Title: PE O-16:1_17:1

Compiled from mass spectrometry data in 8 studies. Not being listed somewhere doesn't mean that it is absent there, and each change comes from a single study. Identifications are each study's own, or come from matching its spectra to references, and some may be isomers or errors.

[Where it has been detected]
skeletal muscle (Danio rerio)  1 study
HEK293 cells (Homo sapiens)  1 study
tongue (Homo sapiens)  1 study
A549 cells (Homo sapiens)  1 study
A549 cells (Homo sapiens with Rickettsia parkeri)  1 study
MIA PaCa-2 cells (Homo sapiens)  1 study
RCC4 cells (Homo sapiens)  1 study

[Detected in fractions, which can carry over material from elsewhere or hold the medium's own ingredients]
SK-MEL-28 cells, extracellular vesicles (Homo sapiens)  1 study

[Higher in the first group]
outer layer of 3D spheroid vs 2D monolayer [human HCT 116 colon carcinoma cells]: 1.5x (n=4)